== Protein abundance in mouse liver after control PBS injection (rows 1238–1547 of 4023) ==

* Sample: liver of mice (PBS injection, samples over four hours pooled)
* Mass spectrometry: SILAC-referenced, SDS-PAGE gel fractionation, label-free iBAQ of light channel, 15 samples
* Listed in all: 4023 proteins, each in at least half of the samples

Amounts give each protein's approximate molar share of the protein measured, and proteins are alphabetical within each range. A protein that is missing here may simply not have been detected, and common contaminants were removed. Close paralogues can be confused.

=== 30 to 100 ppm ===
Abca6 (ATP-binding cassette sub-family A member 6) [Q8K441]; Abcb7 (Iron-sulfur clusters transporter ABCB7, mitochondrial) [Q61102]; Abcf1 (ATP-binding cassette sub-family F member 1) [Q6P542]; Abcg2 (Broad substrate specificity ATP-binding cassette transporter ABCG2) [Q7TMS5]; Abhd6 (Monoacylglycerol lipase ABHD6) [Q8R2Y0]; Acnat1 (Acyl-coenzyme A amino acid N-acyltransferase 1) [A2AKK5]; Acot4 (Peroxisomal succinyl-coenzyme A thioesterase) [Q8BWN8]; Adrm1 (Proteasomal ubiquitin receptor ADRM1) [Q9JKV1]; Adsl (Adenylosuccinate lyase) [P54822]; Adss2 (Adenylosuccinate synthetase isozyme 2) [P46664]; Ahcyl1 (S-adenosylhomocysteine hydrolase-like protein 1) [Q80SW1]; Aimp1 (Aminoacyl tRNA synthase complex-interacting multifunctional protein 1) [P31230]; Alcam (CD166 antigen) [Q61490]; Aldh16a1 (Aldehyde dehydrogenase family 16 member A1) [Q571I9]; Anp32e (Acidic leucine-rich nuclear phosphoprotein 32 family member E) [P97822]; Anxa11 (Annexin A11) [P97384]; Ap1m1 (AP-1 complex subunit mu-1) [P35585]; Apip (Methylthioribulose-1-phosphate dehydratase) [Q9WVQ5]; Apob (Apolipoprotein B-100) [E9Q414].
Arf6 (ADP-ribosylation factor 6) [P62331]; Arhgdib (Rho GDP-dissociation inhibitor 2) [Q61599]; Arl3 (ADP-ribosylation factor-like protein 3) [Q9WUL7]; Arl8a (ADP-ribosylation factor-like protein 8A) [Q8VEH3]; Armc1 (Armadillo repeat-containing protein 1) [Q9D7A8]; Arpc1a (Actin-related protein 2/3 complex subunit 1A) [Q9R0Q6]; Arpc4 (Actin-related protein 2/3 complex subunit 4) [P59999]; Asah1 (Acid ceramidase) [Q9WV54]; Asph (Aspartyl/asparaginyl beta-hydroxylase) [Q8BSY0]; Atg7 (Ubiquitin-like modifier-activating enzyme ATG7) [Q9D906]; Atpaf2 (ATP synthase mitochondrial F1 complex assembly factor 2) [Q91YY4]; Bgn (Biglycan) [P28653]; Bub3 (Mitotic checkpoint protein BUB3) [Q9WVA3]; Ca1 (Carbonic anhydrase 1) [P13634]; Calm3/Calm2/Calm1/… (Calmodulin-3) [P0DP28]; Capn2 (Calpain-2 catalytic subunit) [O08529]; Cbx3 (Chromobox protein homolog 3) [P23198]; Cct6b (T-complex protein 1 subunit zeta-2) [Q61390]; Cd302 (CD302 antigen) [Q9DCG2].
Cd36 (Platelet glycoprotein 4) [Q08857]; Cdc37 (Hsp90 co-chaperone Cdc37) [Q61081]; Chordc1 (Cysteine and histidine-rich domain-containing protein 1) [Q9D1P4]; Ckb (Creatine kinase B-type) [Q04447]; Clec4f (C-type lectin domain family 4 member F) [P70194]; Clint1 (Clathrin interactor 1) [Q99KN9]; Clta (Clathrin light chain A) [O08585]; Cmah (Cytidine monophosphate-N-acetylneuraminic acid hydroxylase) [Q61419]; Cmas (N-acylneuraminate cytidylyltransferase) [Q99KK2]; Cobll1 (Cordon-bleu protein-like 1) [Q3UMF0]; Col6a3 (Collagen alpha-3(VI) chain) [E9PWQ3]; Cops2 (COP9 signalosome complex subunit 2) [P61202]; Cops3 (COP9 signalosome complex subunit 3) [O88543]; Cops6 (COP9 signalosome complex subunit 6) [O88545]; Coq7 (NADPH-dependent 3-demethoxyubiquinone 3-hydroxylase, mitochondrial) [P97478]; Coro1c (Coronin-1C) [Q9WUM4]; Cp (Ceruloplasmin) [Q61147]; Cpq (Carboxypeptidase Q) [Q9WVJ3]; Cryzl2 (Quinone oxidoreductase-like protein 2) [Q3UNZ8].
Csde1 (Cold shock domain-containing protein E1) [Q91W50]; Cse1l (Exportin-2) [Q9ERK4]; Csnk2a1 (Casein kinase II subunit alpha) [Q60737]; Ctsl (Procathepsin L) [P06797]; Cyp20a1 (Cytochrome P450 20A1) [Q8BKE6]; Cyp2c68 (Cytochrome P450, family 2, subfamily c, polypeptide 68) [K7N6C2]; Cyp4a12b (Cytochrome P450 4A12B) [A2A974]; Czib (CXXC motif containing zinc binding protein) [Q8BHG2]; Dap3 (Small ribosomal subunit protein mS29) [Q9ER88]; Dbnl (Drebrin-like protein) [Q62418]; Dcps (m7GpppX diphosphatase) [Q9DAR7]; Dcun1d1 (DCN1-like protein 1) [Q9QZ73]; Ddx3x/D1Pas1 (ATP-dependent RNA helicase DDX3X) [Q62167]; Denr (Density-regulated protein) [Q9CQJ6]; Des (Desmin) [P31001]; Dguok (Deoxyguanosine kinase, mitochondrial) [Q9QX60]; Dnajb4 (DnaJ homolog subfamily B member 4) [Q9D832]; Dnm2 (Dynamin-2) [P39054]; Dock1 (Dedicator of cytokinesis protein 1) [Q8BUR4].
Dstn (Destrin) [Q9R0P5]; Dusp3 (Dual specificity protein phosphatase 3) [Q9D7X3]; Eefsec (Selenocysteine-specific elongation factor) [Q9JHW4]; Eftud2 (116 kDa U5 small nuclear ribonucleoprotein component) [O08810]; Ehmt2 (Histone-lysine N-methyltransferase EHMT2) [Q9Z148]; Eif1ax (Eukaryotic translation initiation factor 1A, X-chromosomal) [Q8BMJ3]; Eif2a (Eukaryotic translation initiation factor 2A) [Q8BJW6]; Eif2b5 (Translation initiation factor eIF2B subunit epsilon) [Q8CHW4]; Eif3a (Eukaryotic translation initiation factor 3 subunit A) [P23116]; Eif3f (Eukaryotic translation initiation factor 3 subunit F) [Q9DCH4]; Elovl5 (Very long chain fatty acid elongase 5) [Q8BHI7]; Emc1 (ER membrane protein complex subunit 1) [Q8C7X2]; Emc2 (ER membrane protein complex subunit 2) [Q9CRD2]; Emc7 (Endoplasmic reticulum membrane protein complex subunit 7) [Q9EP72]; Endog (Endonuclease G, mitochondrial) [O08600]; Erlin2 (Erlin-2) [Q8BFZ9]; F2 (Prothrombin) [P19221]; Fads2 (Acyl-CoA 6-desaturase) [Q9Z0R9]; FAM120A (Constitutive coactivator of PPAR-gamma-like protein 1) [Q6A0A9].
Fam98a (Protein FAM98A) [Q3TJZ6]; Fn1 (Fibronectin) [P11276]; G3bp2 (Ras GTPase-activating protein-binding protein 2) [P97379]; Gars1 (Glycine--tRNA ligase) [Q9CZD3]; Gart (Trifunctional purine biosynthetic protein adenosine-3) [Q64737]; Gch1 (GTP cyclohydrolase 1) [Q05915]; Gck (Hexokinase-4) [P52792]; Gm2a (Ganglioside GM2 activator) [Q60648]; Gmps (GMP synthase [glutamine-hydrolyzing]) [Q3THK7]; Gna11 (Guanine nucleotide-binding protein subunit alpha-11) [P21278]; Gnai3 (Guanine nucleotide-binding protein G(i) subunit alpha-3) [Q9DC51]; Gps1 (COP9 signalosome complex subunit 1) [Q99LD4]; Gpx4 (Phospholipid hydroperoxide glutathione peroxidase GPX4) [O70325]; Gstm5 (Glutathione S-transferase Mu 5) [P48774]; Guk1 (Guanylate kinase) [Q64520]; H1-1 (Histone H1.1) [P43275]; H2-L (H-2 class I histocompatibility antigen, L-D alpha chain) [P01897]; H2az1 (Histone H2A.Z) [P0C0S6]; Hdhd2 (Haloacid dehalogenase-like hydrolase domain-containing protein 2) [Q3UGR5].
Hm13 (Signal peptide peptidase) [Q9D8V0]; Hmbs (Porphobilinogen deaminase) [P22907]; Hmox2 (Heme oxygenase 2) [O70252]; Hnrnpr (Heterogeneous nuclear ribonucleoprotein Q) [Q8VHM5]; Hrg (Histidine-rich glycoprotein) [Q9ESB3]; Hsd17b7 (3-keto-steroid reductase/17-beta-hydroxysteroid dehydrogenase 7) [O88736]; Hsph1 (Heat shock protein 105 kDa) [Q61699]; Htatip2 (Protein HTATIP2) [Q9Z2G9]; Hyou1 (Hypoxia up-regulated protein 1) [Q9JKR6]; Idi1 (Isopentenyl-diphosphate Delta-isomerase 1) [P58044]; Idnk (Probable gluconokinase) [Q8R0J8]; Ido2 (Indoleamine 2,3-dioxygenase 2) [Q8R0V5]; Ifi47 (GTP-binding protein) [Q61635]; Impa1 (Inositol monophosphatase 1) [O55023]; Impdh2 (Inosine-5'-monophosphate dehydrogenase 2) [P24547]; Inhca (Inhibitor of carbonic anhydrase) [Q9DBD0]; Ipo5 (Importin-5) [Q8BKC5]; Jup (Junction plakoglobin) [Q02257]; Khdrbs1 (KH domain-containing, RNA-binding, signal transduction-associated protein 1) [Q60749].
Kpna1 (Importin subunit alpha-5) [Q60960]; Kpna3 (Importin subunit alpha-4) [O35344]; L2hgdh (L-2-hydroxyglutarate dehydrogenase, mitochondrial) [Q91YP0]; Lars1 (Leucine--tRNA ligase, cytoplasmic) [Q8BMJ2]; Lgals3bp (Galectin-3-binding protein) [Q07797]; Lima1 (LIM domain and actin-binding protein 1) [Q9ERG0]; Lmf1 (Lipase maturation factor 1) [Q3U3R4]; Lmnb2 (Lamin-B2) [P21619]; Lpp (Lipoma-preferred partner homolog) [Q8BFW7]; Lrp1 (Prolow-density lipoprotein receptor-related protein 1) [Q91ZX7]; Lrpap1 (Alpha-2-macroglobulin receptor-associated protein) [P55302]; Lsm12 (Protein LSM12) [Q9D0R8]; Lum (Lumican) [P51885]; Lypla2 (Acyl-protein thioesterase 2) [Q9WTL7]; Maip1 (m-AAA protease-interacting protein 1, mitochondrial) [Q8BHE8]; Man1a1 (Mannosyl-oligosaccharide 1,2-alpha-mannosidase IA) [P45700]; Mapk1 (Mitogen-activated protein kinase 1) [P63085]; Mat2a (S-adenosylmethionine synthase isoform type-2) [Q3THS6]; Mat2b (Methionine adenosyltransferase 2 subunit beta) [Q99LB6].
Matr3 (Matrin-3) [Q8K310]; Mbnl1 (Muscleblind-like protein 1) [Q9JKP5]; Memo1 (Protein MEMO1) [Q91VH6]; Mia2 (Melanoma inhibitory activity protein 2) [Q91ZV0]; Mia3 (Transport and Golgi organization protein 1 homolog) [Q8BI84]; Mocs1 (Molybdenum cofactor biosynthesis protein 1) [Q5RKZ7]; Mpdu1 (Mannose-P-dolichol utilization defect 1 protein) [Q9R0Q9]; Mrc1 (Macrophage mannose receptor 1) [Q61830]; Mri1 (Methylthioribose-1-phosphate isomerase) [Q9CQT1]; Mrpl11 (Large ribosomal subunit protein uL11m) [Q9CQF0]; Mrpl28 (Large ribosomal subunit protein bL28m) [Q9D1B9]; Mrpl40 (Large ribosomal subunit protein mL40) [Q9Z2Q5]; Mrpl46 (Large ribosomal subunit protein mL46) [Q9EQI8]; Mrps2 (Small ribosomal subunit protein uS2m) [Q924T2]; Mrps23 (Small ribosomal subunit protein mS23) [Q8VE22]; Mrps31 (Small ribosomal subunit protein mS31) [Q61733]; Mrps35 (Small ribosomal subunit protein mS35) [Q8BJZ4]; Mrps5 (Small ribosomal subunit protein uS5m) [Q99N87]; Mrps7 (Small ribosomal subunit protein uS7m) [Q80X85].
Mrrf (Ribosome-recycling factor, mitochondrial) [Q9D6S7]; Mtdh (Protein LYRIC) [Q80WJ7]; Myg1 (MYG1 exonuclease) [Q9JK81]; Myh4 (Myosin-4) [Q5SX39]; Myo1c (Unconventional myosin-Ic) [Q9WTI7]; Naa50 (N-alpha-acetyltransferase 50) [Q6PGB6]; Naca (Nascent polypeptide-associated complex subunit alpha, muscle-specific form) [P70670]; Naga (Alpha-N-acetylgalactosaminidase) [Q9QWR8]; Nap1l4 (Nucleosome assembly protein 1-like 4) [Q78ZA7]; Nat2 (Arylamine N-acetyltransferase 2) [P50295]; Ncln (BOS complex subunit NCLN) [Q8VCM8]; Ndufb8 (NADH dehydrogenase [ubiquinone] 1 beta subcomplex subunit 8, mitochondrial) [Q9D6J5]; Ndufs8 (NADH dehydrogenase [ubiquinone] iron-sulfur protein 8, mitochondrial) [Q8K3J1]; Nfs1 (Cysteine desulfurase) [Q9Z1J3]; Nln (Neurolysin, mitochondrial) [Q91YP2]; Npepps (Puromycin-sensitive aminopeptidase) [Q11011]; Nploc4 (Nuclear protein localization protein 4 homolog) [P60670]; Nsdhl (Sterol-4-alpha-carboxylate 3-dehydrogenase, decarboxylating) [Q9R1J0]; Nsfl1c (NSFL1 cofactor p47) [Q9CZ44].
Nudt16 (U8 snoRNA-decapping enzyme) [Q6P3D0]; Nudt21 (Cleavage and polyadenylation specificity factor subunit 5) [Q9CQF3]; Nudt5 (ADP-sugar pyrophosphatase) [Q9JKX6]; Orm1 (Alpha-1-acid glycoprotein 1) [Q60590]; Pabpc4 (Polyadenylate-binding protein) [Q6PHQ9]; Pacsin2 (Protein kinase C and casein kinase substrate in neurons protein 2) [Q9WVE8]; Pafah1b1 (Platelet-activating factor acetylhydrolase IB subunit beta) [P63005]; Pafah1b2 (Platelet-activating factor acetylhydrolase IB subunit alpha2) [Q61206]; Pcmt1 (Protein-L-isoaspartate(D-aspartate) O-methyltransferase) [P23506]; Pdhx (Pyruvate dehydrogenase protein X component, mitochondrial) [Q8BKZ9]; Pdk2 ([Pyruvate dehydrogenase (acetyl-transferring)] kinase isozyme 2, mitochondrial) [Q9JK42]; Pepd (Xaa-Pro dipeptidase) [Q11136]; Pex14 (Peroxisomal membrane protein PEX14) [Q9R0A0]; Pfkfb1 (6-phosphofructo-2-kinase/fructose-2,6-bisphosphatase 1) [P70266]; Pfkl (ATP-dependent 6-phosphofructokinase, liver type) [P12382]; Pgp (Glycerol-3-phosphate phosphatase) [Q8CHP8]; Pir (Pirin) [Q9D711]; Plaa (Phospholipase A-2-activating protein) [P27612]; Plec (Plectin) [Q9QXS1].
Plin3 (Perilipin-3) [Q9DBG5]; Pnpt1 (Polyribonucleotide nucleotidyltransferase 1, mitochondrial) [Q8K1R3]; Ppm1a (Protein phosphatase 1A) [P49443]; Ppm1b (Protein phosphatase 1B) [P36993]; Ppp1cb (Serine/threonine-protein phosphatase PP1-beta catalytic subunit) [P62141]; Ppp2ca (Serine/threonine-protein phosphatase 2A catalytic subunit alpha isoform) [P63330]; Ppp2cb (Serine/threonine-protein phosphatase 2A catalytic subunit beta isoform) [P62715]; Preb (Guanine nucleotide-exchange factor SEC12) [Q9WUQ2]; Prelp (Prolargin) [Q9JK53]; Prkaca (cAMP-dependent protein kinase catalytic subunit alpha) [P05132]; Prkag1 (5'-AMP-activated protein kinase subunit gamma-1) [O54950]; Prpsap1 (Phosphoribosyl pyrophosphate synthase-associated protein 1) [Q9D0M1]; Psmb8 (Proteasome subunit beta type-8) [P28063]; Psmd8 (26S proteasome non-ATPase regulatory subunit 8) [Q9CX56]; Psme3 (Proteasome activator complex subunit 3) [P61290]; Pxmp4 (Peroxisomal membrane protein 4) [Q9JJW0]; Q5EBG8 (Uncharacterized protein C1orf50 homolog); Rab32 (Ras-related protein Rab-32) [Q9CZE3]; Rab35 (Ras-related protein Rab-35) [Q6PHN9].
Rab8a (Ras-related protein Rab-8A) [P55258]; Rad23b (UV excision repair protein RAD23 homolog B) [P54728]; Ralb (Ras-related protein Ral-B) [Q9JIW9]; Raly (RNA-binding protein Raly) [Q64012]; Rbks (Ribokinase) [Q8R1Q9]; Rbm47 (RNA-binding protein 47) [Q91WT8]; Rbm8a (RNA-binding protein 8A) [Q9CWZ3]; Rbpms2 (RNA-binding protein with multiple splicing 2) [Q8VC52]; Rdh11 (Retinol dehydrogenase 11) [Q9QYF1]; Rdh16f2 (Cis-retinol/3alpha hydroxysterol short-chain dehydrogenase-like protein) [Q8K3M1]; Rhot1 (Mitochondrial Rho GTPase 1) [Q8BG51]; Rhot2 (Mitochondrial Rho GTPase 2) [Q8JZN7]; Rnf114 (E3 ubiquitin-protein ligase RNF114) [Q9ET26]; Rnpep (Aminopeptidase B) [Q8VCT3]; Rock2 (Rho-associated protein kinase 2) [P70336]; Rpl27a (Large ribosomal subunit protein uL15) [P14115]; Rpl3l (Large ribosomal subunit protein uL3-like) [E9PWZ3]; Rplp2 (Large ribosomal subunit protein P2) [P99027]; Rps10 (Small ribosomal subunit protein eS10) [P63325].
Rps17 (Small ribosomal subunit protein eS17) [P63276]; Rrp7a (Ribosomal RNA-processing protein 7 homolog A) [Q9D1C9]; Rsl1d1 (Ribosomal L1 domain-containing protein 1) [Q8BVY0]; RTRAF (RNA transcription, translation and transport factor protein) [Q9CQE8]; Ruvbl1 (RuvB-like 1) [P60122]; Ruvbl2 (RuvB-like 2) [Q9WTM5]; Samhd1 (Deoxynucleoside triphosphate triphosphohydrolase SAMHD1) [Q60710]; Sap18 (Histone deacetylase complex subunit SAP18) [O55128]; Scarb1 (Scavenger receptor class B member 1) [Q61009]; Sco1 (Protein SCO1 homolog, mitochondrial) [Q5SUC9]; Sdf2l1 (Stromal cell-derived factor 2-like protein 1) [Q9ESP1]; Sec24c (SEC24 homolog C, COPII coat complex component) [G3X972]; Serpinf2 (Alpha-2-antiplasmin) [Q61247]; Serping1 (Plasma protease C1 inhibitor) [P97290]; Sf3a1 (Splicing factor 3A subunit 1) [Q8K4Z5]; Sf3a3 (Splicing factor 3A subunit 3) [Q9D554]; Sf3b3 (Splicing factor 3B subunit 3) [Q921M3]; Sgpl1 (Sphingosine-1-phosphate lyase 1) [Q8R0X7]; Skic8 (Superkiller complex protein 8) [Q9ERF3].
Slc16a1 (Monocarboxylate transporter 1) [P53986]; Slc25a12 (Electrogenic aspartate/glutamate antiporter SLC25A12, mitochondrial) [Q8BH59]; Slc25a21 (Mitochondrial 2-oxodicarboxylate carrier) [Q8BZ09]; Slc4a1 (Band 3 anion transport protein) [P04919]; Slco2b1 (Solute carrier organic anion transporter family member 2B1) [Q8BXB6]; Snrnp70 (U1 small nuclear ribonucleoprotein 70 kDa) [Q62376]; Snrpa1 (U2 small nuclear ribonucleoprotein A') [P57784]; Snrpb2 (U2 small nuclear ribonucleoprotein B'') [Q9CQI7]; Snw1 (SNW domain-containing protein 1) [Q9CSN1]; Snx9 (Sorting nexin-9) [Q91VH2]; Soat2 (Sterol O-acyltransferase 2) [O88908]; Sptbn2 (Spectrin beta chain) [Q68FG2]; Srp68 (Signal recognition particle subunit SRP68) [Q8BMA6]; Srpra (Signal recognition particle receptor subunit alpha) [Q9DBG7]; Srr (Serine racemase) [Q9QZX7]; Stom (Stomatin) [P54116]; Stt3b (Dolichyl-diphosphooligosaccharide--protein glycosyltransferase subunit STT3B) [Q3TDQ1]; Sugct (Succinyl-CoA:glutarate CoA-transferase) [Q7TNE1]; Tango2 (Transport and Golgi organization 2 homolog) [P54797].
Tat (Tyrosine aminotransferase) [Q8QZR1]; Them4 (Acyl-coenzyme A thioesterase THEM4) [Q3UUI3]; Thrsp (Thyroid hormone-inducible hepatic protein) [Q62264]; Thtpa (Thiamine-triphosphatase) [Q8JZL3]; Timm23 (Mitochondrial import inner membrane translocase subunit Tim23) [Q9WTQ8]; Tm9sf3 (Transmembrane 9 superfamily member 3) [Q9ET30]; Tmem126a (Transmembrane protein 126A) [Q9D8Y1]; Tmem214 (Transmembrane protein 214) [Q8BM55]; Tmod3 (Tropomodulin-3) [Q9JHJ0]; Tor1aip2 (Torsin-1A-interacting protein 2) [Q8BYU6]; Ube2g1 (Ubiquitin-conjugating enzyme E2 G1) [P62254]; Ube2m (NEDD8-conjugating enzyme Ubc12) [P61082]; Ufd1 (Ubiquitin recognition factor in ER-associated degradation protein 1) [P70362]; Ufl1 (E3 UFM1-protein ligase 1) [Q8CCJ3]; Ugt1a6b (UDP-glucuronosyltransferase) [K9J7B2]; Ugt3a1 (UDP-glucuronosyltransferase 3A1) [Q3UP75]; Upf1 (Regulator of nonsense transcripts 1) [Q9EPU0]; Usp14 (Ubiquitin carboxyl-terminal hydrolase 14) [Q9JMA1]; Vtn (Vitronectin) [P29788].
Vwa5a (von Willebrand factor A domain-containing protein 5A) [Q99KC8]; Yars1 (Tyrosine--tRNA ligase, cytoplasmic) [Q91WQ3]; Ykt6 (Synaptobrevin homolog YKT6) [Q9CQW1].

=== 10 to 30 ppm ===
Fkbp8 (Peptidyl-prolyl cis-trans isomerase FKBP8) [O35465]; Ldah (Lipid droplet-associated hydrolase) [Q8BVA5]; Phykpl (5-phosphohydroxy-L-lysine phospho-lyase) [Q8R1K4].